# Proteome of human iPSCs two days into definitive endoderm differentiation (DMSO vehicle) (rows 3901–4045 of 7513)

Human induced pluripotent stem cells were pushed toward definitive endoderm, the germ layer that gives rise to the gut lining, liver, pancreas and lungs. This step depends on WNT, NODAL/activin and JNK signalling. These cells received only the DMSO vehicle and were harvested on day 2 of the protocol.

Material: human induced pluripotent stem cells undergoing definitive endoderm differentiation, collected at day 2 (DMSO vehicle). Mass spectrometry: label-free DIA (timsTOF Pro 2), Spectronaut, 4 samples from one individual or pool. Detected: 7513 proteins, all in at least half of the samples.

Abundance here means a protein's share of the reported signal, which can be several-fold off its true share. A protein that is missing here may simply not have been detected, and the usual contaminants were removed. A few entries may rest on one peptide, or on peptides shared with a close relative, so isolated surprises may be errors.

rank,gene,amount (ppm)
3901,EPHA4,32
3902,ITSN1,32
3903,TRMT1L,32
3904,PSMG3,32
3905,POLR2I,32
3906,SCAF8,32
3907,GGA1,32
3908,STX12,32
3909,TAOK1,32
3910,HARS2,32
3911,LYRM4,32
3912,CTSV,32
3913,SLC4A1AP,32
3914,AKAP8L,32
3915,UBE2F,32
3916,TSEN2,32
3917,PIGG,32
3918,SPATA33,32
3919,TTLL4,32
3920,RABGGTA,32
3921,TFAP4,32
3922,NFU1,32
3923,PDCD4,32
3924,VEZF1,32
3925,TBK1,32
3926,UPF3B,32
3927,DCAF8,32
3928,DPYSL4,32
3929,AMFR,32
3930,ERAP1,32
3931,DOCK4,31
3932,FYCO1,31
3933,AGPAT2,31
3934,MYADM,31
3935,PLOD2,31
3936,TOM1,31
3937,KLHL14,31
3938,MGAT1,31
3939,PRCC,31
3940,UBE2J2,31
3941,METTL5,31
3942,ITPR2,31
3943,PPFIBP1,31
3944,PTTG1,31
3945,PCBP3,31
3946,IQGAP3,31
3947,INPP5B,31
3948,RAB3A,31
3949,COL18A1,31
3950,ZFP36L1,31
3951,GPATCH4,31
3952,MAP2K6,31
3953,HAUS8,31
3954,B4GALT4,31
3955,HEATR5A,31
3956,GSTZ1,31
3957,DUS2,31
3958,HDDC2,31
3959,ZNF532,31
3960,NCAPG2,31
3961,DSCC1,31
3962,POGLUT3,31
3963,WWP1,31
3964,WIPF2,31
3965,TMEM97,31
3966,SCPEP1,31
3967,YTHDF1,31
3968,DCAF16,31
3969,BCR,31
3970,SDF2L1,31
3971,COL1A2,31
3972,CTSL,31
3973,SFRP2,31
3974,SENP8,31
3975,NLRX1,31
3976,ASH2L,31
3977,TIMM22,31
3978,CEP131,31
3979,GDAP1L1,31
3980,ADGRL2,31
3981,VPS50,31
3982,MAPK10,31
3983,ESYT2,31
3984,GOLIM4,31
3985,MRPS18B,31
3986,NCAPH2,31
3987,VPS51,31
3988,ZMIZ1,31
3989,TRAFD1,31
3990,PEG10,31
3991,GNB4,31
3992,GBA1,31
3993,GMEB1,31
3994,RBFA,30
3995,ABLIM1,30
3996,BAG3,30
3997,DBI,30
3998,BLM,30
3999,SAMHD1,30
4000,PCYT1A,30
4001,HERC4,30
4002,NARF,30
4003,C8orf33,30
4004,TSEN34,30
4005,NAF1,30
4006,TAMM41,30
4007,PHRF1,30
4008,CYRIA,30
4009,GPAA1,30
4010,LRRC8A,30
4011,ATG7,30
4012,ASL,30
4013,WRNIP1,30
4014,ZNF219,30
4015,GSDMD,30
4016,ARID1B,30
4017,SH3BGRL2,30
4018,ERICH1,30
4019,ZNHIT3,30
4020,L1CAM,30
4021,RPTOR,30
4022,SLC12A2,30
4023,CERS2,30
4024,TLE1,30
4025,LTN1,30
4026,ZNF92,30
4027,REEP5,30
4028,CEP95,30
4029,CNMD,30
4030,ACOX3,30
4031,KIF5A,30
4032,CENPE,30
4033,SLC19A1,30
4034,PLSCR1,30
4035,OTULIN,30
4036,TBPL1,30
4037,SUOX,30
4038,HAUS4,30
4039,SOCS6,30
4040,RMI2,30
4041,NFRKB,30
4042,PARP4,30
4043,MAIP1,30
4044,BIRC2,30
4045,RAP2B,30